## Cavia porcellus Isocitrate dehydrogenase (IDH1)

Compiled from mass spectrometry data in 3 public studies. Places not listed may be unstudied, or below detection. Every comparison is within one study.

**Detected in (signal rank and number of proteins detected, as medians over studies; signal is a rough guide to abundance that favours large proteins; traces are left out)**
- sclera; #210 of 6100 (1 study)
- choroid; #240 of 6700 (1 study)
- retina; #310 of 6600 (1 study)
- cochlea; #390 of 1300 (1 study)

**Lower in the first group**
- aortic constriction plus isoproterenol heart failure vs sham control — left ventricle free wall of guinea pig hearts — 1.4x (n=4)